**Metabolites identified across several tissues of Coffea arabica by untargeted LC-MS/MS**

Extracts from several tissues of arabica coffee plants were analysed together by liquid chromatography with tandem mass spectrometry, and compounds were named by matching their fragment spectra to reference libraries. Coffee is known for chlorogenic acids, which are esters of quinic acid with caffeic, ferulic or p-coumaric acid, and for diterpenes such as cafestol. Because tissues are pooled, the list cannot say which organ a compound comes from.

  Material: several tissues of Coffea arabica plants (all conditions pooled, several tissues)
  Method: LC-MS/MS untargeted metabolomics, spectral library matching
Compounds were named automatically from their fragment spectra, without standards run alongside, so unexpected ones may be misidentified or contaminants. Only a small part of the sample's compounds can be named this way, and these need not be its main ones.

  3,4,5-Tricaffeoylquinic acid
  3,4-Dicaffeoylquinic acid
  3-O-Feruloylquinic acid
  4-p-Coumaroylquinic acid
  5'-Methylthioadenosine
  Adenine
  Aspartic acid
  Azelaic acid
  Cafestol
  Chlorogenic acid
  Choline
  Cryptochlorogenic acid
  Glutamic acid
  Guanosine
  Jasmonic acid
  Malic acid
  N-Acetylphenylalanine
  N-Acetyltryptophan
  Phenylalanine
  Quinic acid
  Riboflavin
  Sebacic acid
  Threonic acid
  Tryptophan
  Vicenin 2

Hydroxycinnamoyl quinic acid esters form the largest group in the list, from mono-esters such as chlorogenic, cryptochlorogenic, feruloylquinic and p-coumaroylquinic acids up to di- and tricaffeoylquinic acids, alongside free quinic acid. Cafestol, a diterpene typical of coffee, is also present, as is jasmonic acid, a plant defence hormone.